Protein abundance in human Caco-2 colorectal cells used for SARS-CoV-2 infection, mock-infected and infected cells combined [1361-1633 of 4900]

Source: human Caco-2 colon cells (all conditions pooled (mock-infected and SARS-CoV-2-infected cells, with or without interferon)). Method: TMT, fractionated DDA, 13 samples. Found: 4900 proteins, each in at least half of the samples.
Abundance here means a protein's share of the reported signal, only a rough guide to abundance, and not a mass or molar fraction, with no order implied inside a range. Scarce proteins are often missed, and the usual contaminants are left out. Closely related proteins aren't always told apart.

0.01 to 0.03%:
7a [P0DTC7] from Severe acute respiratory syndrome coronavirus 2; A1CF [Q9NQ94]; ABCF2 [Q9UG63]; ACADSB [P45954]; ACADVL [P49748]; ACOT13 [Q9NPJ3]; ACTR1A [P61163]; AFDN [P55196]; AHCTF1 [Q8WYP5]; AK1 [P00568]; AKAP8 [O43823]; AKAP9 [Q99996]; AKR1B10 [O60218]; AKR1C2 [P52895]; ALDH3A2 [P51648]; ANKRD17 [O75179]; AP2A1 [O95782]; APLP2 [Q06481]; ARFGAP3 [Q9NP61]; ARHGAP1 [Q07960]; ARL3 [P36405]; ARPC1B [O15143]; ATP6V1G1 [O75348]; BCAP31 [P51572].
CAMK2G [Q13555]; CAPNS1 [P04632]; CCNB1 [P14635]; CENPF [P49454]; CENPV [Q7Z7K6]; CFDP1 [Q9UEE9]; CHAMP1 [Q96JM3]; CHID1 [Q9BWS9]; CIRBP [Q14011]; CNBP [P62633]; CNPY3 [Q9BT09]; COPS6 [Q7L5N1]; COPS8 [Q99627]; CPSF7 [Q8N684]; CRK [P46108]; CRKL [P46109]; CRNKL1 [Q9BZJ0]; CRYZ [Q08257]; CSTF1 [Q05048]; CSTF2 [P33240]; CTSZ [Q9UBR2]; CWC27 [Q6UX04]; CYB5B [O43169]; CYFIP1 [Q7L576].
DAB2 [P98082]; DCPS [Q96C86]; DERA [Q9Y315]; DHODH [Q02127]; DHX38 [Q92620]; DIDO1 [Q9BTC0]; DNTTIP2 [Q5QJE6]; DPYSL3 [Q14195]; DUT [P33316]; DYNC1I2 [Q13409]; DYNC1LI1 [Q9Y6G9]; DYNLL1 [P63167]; ECI1 [P42126]; EIF3F [O00303]; EIF4E [P06730]; EIF4H [Q15056]; ELAC2 [Q9BQ52]; ENSA [O43768]; ERC1 [Q8IUD2]; ERLIN1 [O75477]; ETF1 [P62495]; EXOSC2 [Q13868]; FABP3 [P05413]; FAM136A [Q96C01].
FDXR [P22570]; FIP1L1 [Q6UN15]; FKBP2 [P26885]; FLII [Q13045]; FLOT1 [O75955]; FN3K [Q9H479]; GGH [Q92820]; GNL2 [Q13823]; GOLGA2 [Q08379]; GOLGA3 [Q08378]; GOLGA5 [Q8TBA6]; GORASP2 [Q9H8Y8]; GPKOW [Q92917]; GPS1 [Q13098]; GPT2 [Q8TD30]; GRB2 [P62993]; H1-4 [P10412]; H2AZ2/H2AZ1 [Q71UI9]; HACD3 [Q9P035]; HDGFL2 [Q7Z4V5]; HDHD5 [Q9BXW7]; HEXIM1 [O94992]; HGS [O14964]; HLA-A [P04439].
HMGA1 [P17096]; HMGN2 [P05204]; HOOK1 [Q9UJC3]; HSPBP1 [Q9NZL4]; IGBP1 [P78318]; IGF2R [P11717]; ILKAP [Q9H0C8]; IPO7 [O95373]; KDM1A [O60341]; KIF11 [P52732]; KIF21A [Q7Z4S6]; KIF23 [Q02241]; KIN [O60870]; KRR1 [Q13601]; L1RE1 [Q9UN81]; LAMTOR1 [Q6IAA8]; LARP7 [Q4G0J3]; LGALS2 [P05162]; LIG1 [P18858]; LRBA [P50851]; LSM14A [Q8ND56]; LSM4 [Q9Y4Z0]; MACF1 [Q9UPN3]; MAGED2 [Q9UNF1].
MAK16 [Q9BXY0]; MAP7 [Q14244]; MCMBP [Q9BTE3]; MCU [Q8NE86]; MESD [Q14696]; MIPEP [Q99797]; MOB1B/MOB1A [Q7L9L4]; MOGS [Q13724]; MPRIP [Q6WCQ1]; MRPL37 [Q9BZE1]; MRPL39 [Q9NYK5]; MRPL45 [Q9BRJ2]; MRPL49 [Q13405]; MRPS23 [Q9Y3D9]; MRPS35 [P82673]; MSH2 [P43246]; MTCH2 [Q9Y6C9]; MTX1 [Q13505]; MTX2 [O75431]; MVD [P53602]; MYDGF [Q969H8]; NAA10 [P41227]; NDUFA4 [O00483]; NDUFA8 [P51970].
NDUFA9 [Q16795]; NDUFS3 [O75489]; NES [P48681]; NFKB1 [P19838]; NFKB2 [Q00653]; NFS1 [Q9Y697]; NHP2 [Q9NX24]; NIBAN2 [Q96TA1]; NIPSNAP2 [O75323]; NKRF [O15226]; NOMO1/NOMO3/NOMO2 [Q15155]; NUP155 [O75694]; NUP54 [Q7Z3B4]; NXF1 [Q9UBU9]; OCLN [Q16625]; P4HA2 [O15460]; PACSIN3 [Q9UKS6]; PALM2AKAP2 [Q9Y2D5]; PDCD10 [Q9BUL8]; PDIA5 [Q14554]; PES1 [O00541]; PFDN6 [O15212]; PGM1 [P36871]; PGM3 [O95394].
PITPNA [Q00169]; PITPNB [P48739]; PLOD1 [Q02809]; PLS1 [Q14651]; PMM2 [O15305]; POLDIP2 [Q9Y2S7]; POLR1C [O15160]; POLR2A [P24928]; PPAN [Q9NQ55]; PPFIA1 [Q13136]; PPM1H [Q9ULR3]; PPP1R7 [Q15435]; PPP1R8 [Q12972]; PPP2R1B [P30154]; PPP2R2A [P63151]; PPP4R1 [Q8TF05]; PPP6R3 [Q5H9R7]; PRKAR1A [P10644]; PRPS2 [P11908]; PRXL2A [Q9BRX8]; PSMD14 [O00487]; PSMD8 [P48556]; PUM3 [Q15397]; PUS1 [Q9Y606].
QPRT [Q15274]; RAB3GAP1 [Q15042]; RANBP3 [Q9H6Z4]; RBM10 [P98175]; RBM15 [Q96T37]; RBM42 [Q9BTD8]; RFC3 [P40938]; RNPS1 [Q15287]; RPA2 [P15927]; RPIA [P49247]; RPS26/RPS26P11 [P62854]; RPS6KA3 [P51812]; RRP1 [P56182]; RTN4 [Q9NQC3]; S100P [P25815]; SAR1A [Q9NR31]; SARS1 [P49591]; SCRIB [Q14160]; SDF4 [Q9BRK5]; SEC23A [Q15436]; SEC24C [P53992]; SEC63 [Q9UGP8]; SERPINB6 [P35237]; SFSWAP [Q12872].
SMAP [O00193]; SMARCC1 [Q92922]; SMCHD1 [A6NHR9]; SMU1 [Q2TAY7]; SNAP23 [O00161]; SNRPA [P09012]; SPECC1 [Q5M775]; SPINT1 [O43278]; SRPRA [P08240]; SRRM1 [Q8IYB3]; SRSF11 [Q05519]; SRSF2 [Q01130]; SSR1 [P43307]; STAM [Q92783]; STAMBP [O95630]; STK26 [Q9P289]; STX7 [O15400]; SULT1A4/SULT1A3/SULT1A1 [P0DMN0]; SUMF2 [Q8NBJ7]; SUMO2 [P61956]; SUPV3L1 [Q8IYB8]; SYMPK [Q92797]; TACC2 [O95359]; TBL2 [Q9Y4P3].
TBRG4 [Q969Z0]; THOC2 [Q8NI27]; THOP1 [P52888]; TIAL1 [Q01085]; TIMM13 [Q9Y5L4]; TIMM8A [O60220]; TOMM22 [Q9NS69]; TOP2B [Q02880]; TRIP11 [Q15643]; TRNT1 [Q96Q11]; TTC1 [Q99614]; TUBB3 [Q13509]; TUBG1/TUBG2 [P23258]; TXNDC12 [O95881]; UACA [Q9BZF9]; UBQLN1 [Q9UMX0]; UBR4 [Q5T4S7]; UFL1 [O94874]; UFM1 [P61960]; UHRF1 [Q96T88]; USP15 [Q9Y4E8]; VRK1 [Q99986]; WAPL [Q7Z5K2]; WARS1 [P23381].
WASHC2A [Q641Q2]; WDR46 [O15213]; WDR5 [P61964]; YAP1 [P46937]; YKT6 [O15498]; ZC3H18 [Q86VM9]; ZC3HAV1 [Q7Z2W4]; ZCCHC8 [Q6NZY4]; ZNF326 [Q5BKZ1].